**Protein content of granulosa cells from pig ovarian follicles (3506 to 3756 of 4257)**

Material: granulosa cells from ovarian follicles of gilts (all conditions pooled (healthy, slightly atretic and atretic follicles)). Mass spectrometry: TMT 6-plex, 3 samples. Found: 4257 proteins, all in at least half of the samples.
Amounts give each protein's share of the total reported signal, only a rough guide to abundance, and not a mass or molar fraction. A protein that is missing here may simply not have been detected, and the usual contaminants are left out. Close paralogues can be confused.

{"rank": 3506, "gene or accession": "UTP3", "protein name": "Uncharacterized protein", "share (ppm)": 32}
{"rank": 3507, "gene or accession": "DNAJC14", "protein name": "Uncharacterized protein", "share (ppm)": 32}
{"rank": 3508, "gene or accession": "WDR77", "protein name": "Uncharacterized protein", "share (ppm)": 32}
{"rank": 3509, "gene or accession": "MAPK9", "protein name": "Mitogen-activated protein kinase", "share (ppm)": 32}
{"rank": 3510, "gene or accession": "EMG1", "protein name": "Uncharacterized protein", "share (ppm)": 32}
{"rank": 3511, "gene or accession": "GOLT1B", "protein name": "Uncharacterized protein", "share (ppm)": 32}
{"rank": 3512, "gene or accession": "EPM2AIP1", "protein name": "Uncharacterized protein", "share (ppm)": 32}
{"rank": 3513, "gene or accession": "PSMA2", "protein name": "Proteasome subunit alpha type", "share (ppm)": 32}
{"rank": 3514, "gene or accession": "MRPL28", "protein name": "", "share (ppm)": 32}
{"rank": 3515, "gene or accession": "POLR2L", "protein name": "Uncharacterized protein", "share (ppm)": 32}
{"rank": 3516, "gene or accession": "I3LHD7", "protein name": "Uncharacterized protein", "share (ppm)": 32}
{"rank": 3517, "gene or accession": "KANSL2", "protein name": "Uncharacterized protein", "share (ppm)": 32}
{"rank": 3518, "gene or accession": "TAF10", "protein name": "Uncharacterized protein", "share (ppm)": 32}
{"rank": 3519, "gene or accession": "IFIT5", "protein name": "Uncharacterized protein", "share (ppm)": 32}
{"rank": 3520, "gene or accession": "I3LBK0", "protein name": "Ig-like domain-containing protein", "share (ppm)": 32}
{"rank": 3521, "gene or accession": "MBD2", "protein name": "Uncharacterized protein", "share (ppm)": 32}
{"rank": 3522, "gene or accession": "SLC4A1AP", "protein name": "Uncharacterized protein", "share (ppm)": 32}
{"rank": 3523, "gene or accession": "NOP14", "protein name": "Uncharacterized protein", "share (ppm)": 32}
{"rank": 3524, "gene or accession": "MRPL43", "protein name": "Uncharacterized protein", "share (ppm)": 32}
{"rank": 3525, "gene or accession": "OPLAH", "protein name": "5-oxoprolinase, ATP-hydrolysing", "share (ppm)": 32}
{"rank": 3526, "gene or accession": "FTSJ3", "protein name": "pre-rRNA processing protein FTSJ3", "share (ppm)": 32}
{"rank": 3527, "gene or accession": "CRLF3", "protein name": "Cytokine receptor-like factor 3", "share (ppm)": 32}
{"rank": 3528, "gene or accession": "YKT6", "protein name": "Uncharacterized protein", "share (ppm)": 32}
{"rank": 3529, "gene or accession": "ACTR10", "protein name": "Actin-related protein 10", "share (ppm)": 32}
{"rank": 3530, "gene or accession": "HAUS6", "protein name": "Uncharacterized protein", "share (ppm)": 32}
{"rank": 3531, "gene or accession": "RASAL2", "protein name": "Uncharacterized protein", "share (ppm)": 32}
{"rank": 3532, "gene or accession": "CDK2", "protein name": "Porcine cyclin dependent kinase 2", "share (ppm)": 31}
{"rank": 3533, "gene or accession": "C17orf75", "protein name": "Uncharacterized protein", "share (ppm)": 31}
{"rank": 3534, "gene or accession": "TLN2", "protein name": "Talin 2", "share (ppm)": 31}
{"rank": 3535, "gene or accession": "MLF2", "protein name": "Uncharacterized protein", "share (ppm)": 31}
{"rank": 3536, "gene or accession": "LOC100624908", "protein name": "Uncharacterized protein", "share (ppm)": 31}
{"rank": 3537, "gene or accession": "CYB5R1", "protein name": "NADH-cytochrome b5 reductase", "share (ppm)": 31}
{"rank": 3538, "gene or accession": "GRIPAP1", "protein name": "GRIP1 associated protein 1", "share (ppm)": 31}
{"rank": 3539, "gene or accession": "HMBS", "protein name": "Uncharacterized protein", "share (ppm)": 31}
{"rank": 3540, "gene or accession": "S100A8", "protein name": "Protein S100", "share (ppm)": 31}
{"rank": 3541, "gene or accession": "SLC25A46", "protein name": "Solute carrier family 25, member 46", "share (ppm)": 31}
{"rank": 3542, "gene or accession": "GOPC", "protein name": "Uncharacterized protein", "share (ppm)": 31}
{"rank": 3543, "gene or accession": "COG6", "protein name": "Uncharacterized protein", "share (ppm)": 31}
{"rank": 3544, "gene or accession": "SCO2", "protein name": "Uncharacterized protein", "share (ppm)": 31}
{"rank": 3545, "gene or accession": "LOC100158183", "protein name": "Uncharacterized protein", "share (ppm)": 31}
{"rank": 3546, "gene or accession": "K7GSW3", "protein name": "Uncharacterized protein", "share (ppm)": 31}
{"rank": 3547, "gene or accession": "PEX14", "protein name": "Uncharacterized protein", "share (ppm)": 31}
{"rank": 3548, "gene or accession": "STK38L", "protein name": "Uncharacterized protein", "share (ppm)": 31}
{"rank": 3549, "gene or accession": "GFER", "protein name": "Sulfhydryl oxidase", "share (ppm)": 31}
{"rank": 3550, "gene or accession": "PMS2", "protein name": "Uncharacterized protein", "share (ppm)": 31}
{"rank": 3551, "gene or accession": "MRPL45", "protein name": "Large ribosomal subunit protein mL45", "share (ppm)": 30}
{"rank": 3552, "gene or accession": "MED14", "protein name": "Mediator complex subunit 14", "share (ppm)": 30}
{"rank": 3553, "gene or accession": "CGN", "protein name": "Uncharacterized protein", "share (ppm)": 30}
{"rank": 3554, "gene or accession": "LOC100520368", "protein name": "Dynein axonemal assembly factor 5", "share (ppm)": 30}
{"rank": 3555, "gene or accession": "UTP6", "protein name": "Uncharacterized protein", "share (ppm)": 30}
{"rank": 3556, "gene or accession": "ZBED3", "protein name": "Uncharacterized protein", "share (ppm)": 30}
{"rank": 3557, "gene or accession": "TRMT1", "protein name": "tRNA (guanine(26)-N(2))-dimethyltransferase", "share (ppm)": 30}
{"rank": 3558, "gene or accession": "F1SAZ6", "protein name": "Uncharacterized protein", "share (ppm)": 30}
{"rank": 3559, "gene or accession": "FBXO38", "protein name": "Uncharacterized protein", "share (ppm)": 30}
{"rank": 3560, "gene or accession": "TOR1B", "protein name": "Uncharacterized protein", "share (ppm)": 30}
{"rank": 3561, "gene or accession": "NAA20", "protein name": "Uncharacterized protein", "share (ppm)": 30}
{"rank": 3562, "gene or accession": "I3LAF5", "protein name": "Mannosyltransferase", "share (ppm)": 30}
{"rank": 3563, "gene or accession": "TTC38", "protein name": "Uncharacterized protein", "share (ppm)": 30}
{"rank": 3564, "gene or accession": "UBL4A", "protein name": "Uncharacterized protein", "share (ppm)": 30}
{"rank": 3565, "gene or accession": "NOSIP", "protein name": "Nitric oxide synthase-interacting protein", "share (ppm)": 30}
{"rank": 3566, "gene or accession": "C1orf123", "protein name": "CXXC motif containing zinc binding protein", "share (ppm)": 30}
{"rank": 3567, "gene or accession": "BCL7C", "protein name": "Uncharacterized protein", "share (ppm)": 30}
{"rank": 3568, "gene or accession": "CRBN", "protein name": "Uncharacterized protein", "share (ppm)": 30}
{"rank": 3569, "gene or accession": "TOMM20", "protein name": "Uncharacterized protein", "share (ppm)": 30}
{"rank": 3570, "gene or accession": "LOC100737949", "protein name": "Uncharacterized protein", "share (ppm)": 30}
{"rank": 3571, "gene or accession": "PLEKHO2", "protein name": "Pleckstrin homology domain containing O2", "share (ppm)": 30}
{"rank": 3572, "gene or accession": "I3LEH9", "protein name": "Uncharacterized protein", "share (ppm)": 29}
{"rank": 3573, "gene or accession": "MYCBP2", "protein name": "Uncharacterized protein", "share (ppm)": 29}
{"rank": 3574, "gene or accession": "LOC100517526", "protein name": "HCLS1-associated protein X-1", "share (ppm)": 29}
{"rank": 3575, "gene or accession": "SREBF2", "protein name": "Uncharacterized protein", "share (ppm)": 29}
{"rank": 3576, "gene or accession": "MRPS17", "protein name": "Uncharacterized protein", "share (ppm)": 29}
{"rank": 3577, "gene or accession": "TRMT10A", "protein name": "Uncharacterized protein", "share (ppm)": 29}
{"rank": 3578, "gene or accession": "EIF2B2", "protein name": "Uncharacterized protein", "share (ppm)": 29}
{"rank": 3579, "gene or accession": "F1S4V2", "protein name": "Uncharacterized protein", "share (ppm)": 29}
{"rank": 3580, "gene or accession": "WDFY3", "protein name": "Uncharacterized protein", "share (ppm)": 29}
{"rank": 3581, "gene or accession": "SFT2D3", "protein name": "Uncharacterized protein", "share (ppm)": 29}
{"rank": 3582, "gene or accession": "ZC3H7A", "protein name": "Uncharacterized protein", "share (ppm)": 29}
{"rank": 3583, "gene or accession": "LOC102162689", "protein name": "Uncharacterized protein", "share (ppm)": 29}
{"rank": 3584, "gene or accession": "PLXNA2", "protein name": "Uncharacterized protein", "share (ppm)": 29}
{"rank": 3585, "gene or accession": "PEF1", "protein name": "Uncharacterized protein", "share (ppm)": 29}
{"rank": 3586, "gene or accession": "NRDE2", "protein name": "Uncharacterized protein", "share (ppm)": 29}
{"rank": 3587, "gene or accession": "C17orf62", "protein name": "Essential for reactive oxygen species protein", "share (ppm)": 29}
{"rank": 3588, "gene or accession": "DVL3", "protein name": "Uncharacterized protein", "share (ppm)": 29}
{"rank": 3589, "gene or accession": "ZSWIM8", "protein name": "Uncharacterized protein", "share (ppm)": 29}
{"rank": 3590, "gene or accession": "LOC100737308", "protein name": "D-beta-hydroxybutyrate dehydrogenase, mitochondrial", "share (ppm)": 29}
{"rank": 3591, "gene or accession": "SCAP", "protein name": "Sterol regulatory element-binding protein cleavage-activating protein", "share (ppm)": 29}
{"rank": 3592, "gene or accession": "NFXL1", "protein name": "Uncharacterized protein", "share (ppm)": 29}
{"rank": 3593, "gene or accession": "LSM14A", "protein name": "Uncharacterized protein", "share (ppm)": 29}
{"rank": 3594, "gene or accession": "PHLDB1", "protein name": "Uncharacterized protein", "share (ppm)": 29}
{"rank": 3595, "gene or accession": "I3LLL9", "protein name": "Uncharacterized protein", "share (ppm)": 29}
{"rank": 3596, "gene or accession": "CUTA", "protein name": "Uncharacterized protein", "share (ppm)": 29}
{"rank": 3597, "gene or accession": "LRRC14", "protein name": "Uncharacterized protein", "share (ppm)": 29}
{"rank": 3598, "gene or accession": "CCDC50", "protein name": "Uncharacterized protein", "share (ppm)": 29}
{"rank": 3599, "gene or accession": "INPP1", "protein name": "Uncharacterized protein", "share (ppm)": 29}
{"rank": 3600, "gene or accession": "SPHK1", "protein name": "Uncharacterized protein", "share (ppm)": 29}
{"rank": 3601, "gene or accession": "I3LF22", "protein name": "Integrin beta", "share (ppm)": 29}
{"rank": 3602, "gene or accession": "ZBTB7A", "protein name": "Uncharacterized protein", "share (ppm)": 28}
{"rank": 3603, "gene or accession": "IGDCC4", "protein name": "Uncharacterized protein", "share (ppm)": 28}
{"rank": 3604, "gene or accession": "NT5E", "protein name": "Uncharacterized protein", "share (ppm)": 28}
{"rank": 3605, "gene or accession": "TMEM245", "protein name": "Uncharacterized protein", "share (ppm)": 28}
{"rank": 3606, "gene or accession": "PTGR1", "protein name": "Prostaglandin reductase 1", "share (ppm)": 28}
{"rank": 3607, "gene or accession": "SENP1", "protein name": "Uncharacterized protein", "share (ppm)": 28}
{"rank": 3608, "gene or accession": "PMVK", "protein name": "Phosphomevalonate kinase", "share (ppm)": 28}
{"rank": 3609, "gene or accession": "SBF1", "protein name": "Uncharacterized protein", "share (ppm)": 28}
{"rank": 3610, "gene or accession": "PPOX", "protein name": "Orexin", "share (ppm)": 28}
{"rank": 3611, "gene or accession": "HAUS1", "protein name": "Uncharacterized protein", "share (ppm)": 28}
{"rank": 3612, "gene or accession": "F1SR61", "protein name": "Cullin-3", "share (ppm)": 28}
{"rank": 3613, "gene or accession": "MRPL18", "protein name": "Large ribosomal subunit protein uL18m", "share (ppm)": 28}
{"rank": 3614, "gene or accession": "MTERF4", "protein name": "Uncharacterized protein", "share (ppm)": 28}
{"rank": 3615, "gene or accession": "LOC100739738", "protein name": "Uncharacterized protein", "share (ppm)": 28}
{"rank": 3616, "gene or accession": "SLU7", "protein name": "Uncharacterized protein", "share (ppm)": 28}
{"rank": 3617, "gene or accession": "BCR", "protein name": "Uncharacterized protein", "share (ppm)": 28}
{"rank": 3618, "gene or accession": "RFX5", "protein name": "Uncharacterized protein", "share (ppm)": 28}
{"rank": 3619, "gene or accession": "PIK3C3", "protein name": "Phosphatidylinositol 3-kinase catalytic subunit type 3", "share (ppm)": 28}
{"rank": 3620, "gene or accession": "TRABD", "protein name": "Uncharacterized protein", "share (ppm)": 28}
{"rank": 3621, "gene or accession": "NSMCE3", "protein name": "Uncharacterized protein", "share (ppm)": 28}
{"rank": 3622, "gene or accession": "LIMK2", "protein name": "Uncharacterized protein", "share (ppm)": 28}
{"rank": 3623, "gene or accession": "ANK3", "protein name": "Uncharacterized protein", "share (ppm)": 28}
{"rank": 3624, "gene or accession": "I3LE36", "protein name": "Uncharacterized protein", "share (ppm)": 28}
{"rank": 3625, "gene or accession": "GSTM3", "protein name": "Glutathione S-transferase", "share (ppm)": 27}
{"rank": 3626, "gene or accession": "SNIP1", "protein name": "Uncharacterized protein", "share (ppm)": 27}
{"rank": 3627, "gene or accession": "EMC9", "protein name": "Uncharacterized protein", "share (ppm)": 27}
{"rank": 3628, "gene or accession": "I3LEU5", "protein name": "Uncharacterized protein", "share (ppm)": 27}
{"rank": 3629, "gene or accession": "HIRA", "protein name": "Uncharacterized protein", "share (ppm)": 27}
{"rank": 3630, "gene or accession": "ACTR5", "protein name": "Uncharacterized protein", "share (ppm)": 27}
{"rank": 3631, "gene or accession": "USP10", "protein name": "Ubiquitin carboxyl-terminal hydrolase", "share (ppm)": 27}
{"rank": 3632, "gene or accession": "VTA1", "protein name": "Uncharacterized protein", "share (ppm)": 27}
{"rank": 3633, "gene or accession": "PCMTD1", "protein name": "Uncharacterized protein", "share (ppm)": 27}
{"rank": 3634, "gene or accession": "LOC100522132", "protein name": "Uncharacterized protein", "share (ppm)": 27}
{"rank": 3635, "gene or accession": "DRG1", "protein name": "Uncharacterized protein", "share (ppm)": 27}
{"rank": 3636, "gene or accession": "TUBGCP5", "protein name": "Gamma-tubulin complex component", "share (ppm)": 27}
{"rank": 3637, "gene or accession": "GABPB1", "protein name": "Uncharacterized protein", "share (ppm)": 27}
{"rank": 3638, "gene or accession": "COL14A1", "protein name": "Uncharacterized protein", "share (ppm)": 27}
{"rank": 3639, "gene or accession": "TCTN1", "protein name": "Uncharacterized protein", "share (ppm)": 27}
{"rank": 3640, "gene or accession": "F1S9Y6", "protein name": "Uncharacterized protein", "share (ppm)": 27}
{"rank": 3641, "gene or accession": "I3LBR5", "protein name": "Uncharacterized protein", "share (ppm)": 27}
{"rank": 3642, "gene or accession": "RANBP6", "protein name": "Uncharacterized protein", "share (ppm)": 27}
{"rank": 3643, "gene or accession": "YAP1", "protein name": "Uncharacterized protein", "share (ppm)": 27}
{"rank": 3644, "gene or accession": "INTS8", "protein name": "Uncharacterized protein", "share (ppm)": 27}
{"rank": 3645, "gene or accession": "COL18A1", "protein name": "Collagen type XVIII alpha 1 chain", "share (ppm)": 27}
{"rank": 3646, "gene or accession": "GOLGA1", "protein name": "Uncharacterized protein", "share (ppm)": 27}
{"rank": 3647, "gene or accession": "RAB4A", "protein name": "Uncharacterized protein", "share (ppm)": 27}
{"rank": 3648, "gene or accession": "UQCC3", "protein name": "Uncharacterized protein", "share (ppm)": 27}
{"rank": 3649, "gene or accession": "STC1", "protein name": "Stanniocalcin 1", "share (ppm)": 27}
{"rank": 3650, "gene or accession": "I3LMN4", "protein name": "Uncharacterized protein", "share (ppm)": 27}
{"rank": 3651, "gene or accession": "KIF3A", "protein name": "Kinesin-like protein", "share (ppm)": 27}
{"rank": 3652, "gene or accession": "F1S0S0", "protein name": "Uncharacterized protein", "share (ppm)": 26}
{"rank": 3653, "gene or accession": "HYAL2", "protein name": "Hyaluronidase", "share (ppm)": 26}
{"rank": 3654, "gene or accession": "I3LBD6", "protein name": "Uncharacterized protein", "share (ppm)": 26}
{"rank": 3655, "gene or accession": "LOC100627314", "protein name": "Structural maintenance of chromosomes flexible hinge domain containing 1", "share (ppm)": 26}
{"rank": 3656, "gene or accession": "EFHD2", "protein name": "Uncharacterized protein", "share (ppm)": 26}
{"rank": 3657, "gene or accession": "RBM47", "protein name": "Uncharacterized protein", "share (ppm)": 26}
{"rank": 3658, "gene or accession": "IFT74", "protein name": "Uncharacterized protein", "share (ppm)": 26}
{"rank": 3659, "gene or accession": "TP53I11", "protein name": "Uncharacterized protein", "share (ppm)": 26}
{"rank": 3660, "gene or accession": "HEATR5A", "protein name": "Uncharacterized protein", "share (ppm)": 26}
{"rank": 3661, "gene or accession": "I3LN60", "protein name": "Uncharacterized protein", "share (ppm)": 26}
{"rank": 3662, "gene or accession": "EIF2B4", "protein name": "Eukaryotic translation initiation factor 2B subunit delta", "share (ppm)": 26}
{"rank": 3663, "gene or accession": "P4HTM", "protein name": "Uncharacterized protein", "share (ppm)": 26}
{"rank": 3664, "gene or accession": "MTO1", "protein name": "Uncharacterized protein", "share (ppm)": 26}
{"rank": 3665, "gene or accession": "FAM8A1", "protein name": "Uncharacterized protein", "share (ppm)": 26}
{"rank": 3666, "gene or accession": "XRN1", "protein name": "Uncharacterized protein", "share (ppm)": 26}
{"rank": 3667, "gene or accession": "SPTB", "protein name": "Uncharacterized protein", "share (ppm)": 26}
{"rank": 3668, "gene or accession": "DNTTIP1", "protein name": "Uncharacterized protein", "share (ppm)": 26}
{"rank": 3669, "gene or accession": "NME7", "protein name": "Uncharacterized protein", "share (ppm)": 26}
{"rank": 3670, "gene or accession": "GAK", "protein name": "Uncharacterized protein", "share (ppm)": 26}
{"rank": 3671, "gene or accession": "PYGO2", "protein name": "Uncharacterized protein", "share (ppm)": 26}
{"rank": 3672, "gene or accession": "ATP7A", "protein name": "ATPase, Cu++ transporting, alpha polypeptide", "share (ppm)": 26}
{"rank": 3673, "gene or accession": "RPL36", "protein name": "60S ribosomal protein L36", "share (ppm)": 26}
{"rank": 3674, "gene or accession": "SNX27", "protein name": "Uncharacterized protein", "share (ppm)": 26}
{"rank": 3675, "gene or accession": "CTSA", "protein name": "Carboxypeptidase", "share (ppm)": 26}
{"rank": 3676, "gene or accession": "ATP11C", "protein name": "Phospholipid-transporting ATPase", "share (ppm)": 26}
{"rank": 3677, "gene or accession": "PLXNA3", "protein name": "Uncharacterized protein", "share (ppm)": 26}
{"rank": 3678, "gene or accession": "HEXIM2", "protein name": "Uncharacterized protein", "share (ppm)": 26}
{"rank": 3679, "gene or accession": "DYRK1B", "protein name": "Uncharacterized protein", "share (ppm)": 26}
{"rank": 3680, "gene or accession": "HPCAL1/HPCA", "protein name": "Hippocalcin-like protein 1", "share (ppm)": 26}
{"rank": 3681, "gene or accession": "KDM5A", "protein name": "Lysine-specific demethylase 5A", "share (ppm)": 26}
{"rank": 3682, "gene or accession": "FAM20B", "protein name": "Uncharacterized protein", "share (ppm)": 26}
{"rank": 3683, "gene or accession": "SORL1", "protein name": "Sortilin-related receptor", "share (ppm)": 26}
{"rank": 3684, "gene or accession": "WDHD1", "protein name": "Uncharacterized protein", "share (ppm)": 26}
{"rank": 3685, "gene or accession": "GLTSCR1", "protein name": "BRD4 interacting chromatin remodeling complex associated protein", "share (ppm)": 25}
{"rank": 3686, "gene or accession": "COMMD9", "protein name": "Uncharacterized protein", "share (ppm)": 25}
{"rank": 3687, "gene or accession": "STK16", "protein name": "Uncharacterized protein", "share (ppm)": 25}
{"rank": 3688, "gene or accession": "E2F4", "protein name": "Uncharacterized protein", "share (ppm)": 25}
{"rank": 3689, "gene or accession": "SERF2", "protein name": "Uncharacterized protein", "share (ppm)": 25}
{"rank": 3690, "gene or accession": "ATAT1", "protein name": "Alpha-tubulin N-acetyltransferase 1", "share (ppm)": 25}
{"rank": 3691, "gene or accession": "LOC100627036", "protein name": "Uncharacterized protein", "share (ppm)": 25}
{"rank": 3692, "gene or accession": "PANK4", "protein name": "Uncharacterized protein", "share (ppm)": 25}
{"rank": 3693, "gene or accession": "F1SN06", "protein name": "Uncharacterized protein", "share (ppm)": 25}
{"rank": 3694, "gene or accession": "CDC42BPA", "protein name": "Uncharacterized protein", "share (ppm)": 25}
{"rank": 3695, "gene or accession": "CNTLN", "protein name": "Uncharacterized protein", "share (ppm)": 25}
{"rank": 3696, "gene or accession": "FAM129B", "protein name": "Uncharacterized protein", "share (ppm)": 25}
{"rank": 3697, "gene or accession": "TRIM24", "protein name": "RING-type E3 ubiquitin transferase", "share (ppm)": 25}
{"rank": 3698, "gene or accession": "KIAA1109", "protein name": "Bridge-like lipid transfer protein family member 1", "share (ppm)": 25}
{"rank": 3699, "gene or accession": "FAM175B", "protein name": "Uncharacterized protein", "share (ppm)": 25}
{"rank": 3700, "gene or accession": "CHMP6", "protein name": "Uncharacterized protein", "share (ppm)": 25}
{"rank": 3701, "gene or accession": "YTHDC2", "protein name": "Uncharacterized protein", "share (ppm)": 25}
{"rank": 3702, "gene or accession": "EML3", "protein name": "Uncharacterized protein", "share (ppm)": 25}
{"rank": 3703, "gene or accession": "LOC100512219", "protein name": "Uncharacterized protein", "share (ppm)": 25}
{"rank": 3704, "gene or accession": "CABIN1", "protein name": "Uncharacterized protein", "share (ppm)": 25}
{"rank": 3705, "gene or accession": "LRRC42", "protein name": "Uncharacterized protein", "share (ppm)": 25}
{"rank": 3706, "gene or accession": "GGACT", "protein name": "Uncharacterized protein", "share (ppm)": 25}
{"rank": 3707, "gene or accession": "PMS1", "protein name": "Uncharacterized protein", "share (ppm)": 25}
{"rank": 3708, "gene or accession": "I3LQY2", "protein name": "DNA excision repair protein ERCC-5", "share (ppm)": 25}
{"rank": 3709, "gene or accession": "F1S0S6", "protein name": "Uncharacterized protein", "share (ppm)": 25}
{"rank": 3710, "gene or accession": "VPS18", "protein name": "Uncharacterized protein", "share (ppm)": 25}
{"rank": 3711, "gene or accession": "ATP6AP2", "protein name": "Uncharacterized protein", "share (ppm)": 25}
{"rank": 3712, "gene or accession": "I3LA04", "protein name": "Uncharacterized protein", "share (ppm)": 25}
{"rank": 3713, "gene or accession": "PALM", "protein name": "Paralemmin-1", "share (ppm)": 25}
{"rank": 3714, "gene or accession": "ALG2", "protein name": "Uncharacterized protein", "share (ppm)": 25}
{"rank": 3715, "gene or accession": "FERMT3", "protein name": "Uncharacterized protein", "share (ppm)": 25}
{"rank": 3716, "gene or accession": "I3L7B1", "protein name": "Uncharacterized protein", "share (ppm)": 25}
{"rank": 3717, "gene or accession": "ANKRD28", "protein name": "Uncharacterized protein", "share (ppm)": 25}
{"rank": 3718, "gene or accession": "KCNN3", "protein name": "Small conductance calcium-activated potassium channel protein 3", "share (ppm)": 25}
{"rank": 3719, "gene or accession": "CTSS", "protein name": "Uncharacterized protein", "share (ppm)": 24}
{"rank": 3720, "gene or accession": "LOC100737185", "protein name": "Protein FAM118B", "share (ppm)": 24}
{"rank": 3721, "gene or accession": "CCDC80", "protein name": "Uncharacterized protein", "share (ppm)": 24}
{"rank": 3722, "gene or accession": "ZNF362", "protein name": "Uncharacterized protein", "share (ppm)": 24}
{"rank": 3723, "gene or accession": "CERCAM", "protein name": "Uncharacterized protein", "share (ppm)": 24}
{"rank": 3724, "gene or accession": "MED10", "protein name": "Uncharacterized protein", "share (ppm)": 24}
{"rank": 3725, "gene or accession": "I3L8K2", "protein name": "Uncharacterized protein", "share (ppm)": 24}
{"rank": 3726, "gene or accession": "INO80E", "protein name": "Uncharacterized protein", "share (ppm)": 24}
{"rank": 3727, "gene or accession": "PPCDC", "protein name": "Uncharacterized protein", "share (ppm)": 24}
{"rank": 3728, "gene or accession": "ASAP2", "protein name": "Uncharacterized protein", "share (ppm)": 24}
{"rank": 3729, "gene or accession": "F1S0K0", "protein name": "L antigen family member 3", "share (ppm)": 24}
{"rank": 3730, "gene or accession": "LIX1L", "protein name": "Uncharacterized protein", "share (ppm)": 24}
{"rank": 3731, "gene or accession": "FANCI", "protein name": "Uncharacterized protein", "share (ppm)": 24}
{"rank": 3732, "gene or accession": "GGCX", "protein name": "Uncharacterized protein", "share (ppm)": 24}
{"rank": 3733, "gene or accession": "MAEA", "protein name": "Uncharacterized protein", "share (ppm)": 24}
{"rank": 3734, "gene or accession": "STX17", "protein name": "Uncharacterized protein", "share (ppm)": 24}
{"rank": 3735, "gene or accession": "NDUFAF2", "protein name": "Uncharacterized protein", "share (ppm)": 24}
{"rank": 3736, "gene or accession": "HAUS8", "protein name": "Uncharacterized protein", "share (ppm)": 24}
{"rank": 3737, "gene or accession": "FBXW8", "protein name": "Uncharacterized protein", "share (ppm)": 24}
{"rank": 3738, "gene or accession": "MPP6", "protein name": "Uncharacterized protein", "share (ppm)": 24}
{"rank": 3739, "gene or accession": "F1RIF0", "protein name": "Uncharacterized protein", "share (ppm)": 24}
{"rank": 3740, "gene or accession": "F1SQY0", "protein name": "Uncharacterized protein", "share (ppm)": 24}
{"rank": 3741, "gene or accession": "ZNF318", "protein name": "Uncharacterized protein", "share (ppm)": 24}
{"rank": 3742, "gene or accession": "F1RNA5", "protein name": "Dehydrogenase/reductase SDR family member 13", "share (ppm)": 24}
{"rank": 3743, "gene or accession": "UBR7", "protein name": "Uncharacterized protein", "share (ppm)": 24}
{"rank": 3744, "gene or accession": "KCTD12", "protein name": "Uncharacterized protein", "share (ppm)": 24}
{"rank": 3745, "gene or accession": "F1S5B3", "protein name": "Uncharacterized protein", "share (ppm)": 24}
{"rank": 3746, "gene or accession": "TCN2", "protein name": "Uncharacterized protein", "share (ppm)": 24}
{"rank": 3747, "gene or accession": "FSHR", "protein name": "Follicle-stimulating hormone receptor", "share (ppm)": 24}
{"rank": 3748, "gene or accession": "RAB32", "protein name": "Ras-related protein Rab-32", "share (ppm)": 24}
{"rank": 3749, "gene or accession": "ISG15", "protein name": "Uncharacterized protein", "share (ppm)": 24}
{"rank": 3750, "gene or accession": "CSDC2", "protein name": "Uncharacterized protein", "share (ppm)": 24}
{"rank": 3751, "gene or accession": "LOC100739215", "protein name": "Uncharacterized protein", "share (ppm)": 23}
{"rank": 3752, "gene or accession": "LOC100523528", "protein name": "Protein GOLM2", "share (ppm)": 23}
{"rank": 3753, "gene or accession": "SHROOM1", "protein name": "Uncharacterized protein", "share (ppm)": 23}
{"rank": 3754, "gene or accession": "SEC13", "protein name": "Protein SEC13 homolog", "share (ppm)": 23}
{"rank": 3755, "gene or accession": "PRKCI", "protein name": "Protein kinase C", "share (ppm)": 23}
{"rank": 3756, "gene or accession": "ECM1", "protein name": "Uncharacterized protein", "share (ppm)": 23}